== EGM_20608 Translation initiation factor eIF-2B subunit beta in Macaca fascicularis ==

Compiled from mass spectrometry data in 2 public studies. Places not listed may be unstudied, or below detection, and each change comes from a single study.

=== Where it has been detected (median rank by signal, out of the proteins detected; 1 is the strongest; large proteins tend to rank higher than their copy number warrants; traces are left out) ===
• liver; rank 1200 of 4300 (1 study)
• spinal cord; rank 1700 of 5200 (1 study)
• cerebral cortex; rank 2300 of 5300 (1 study)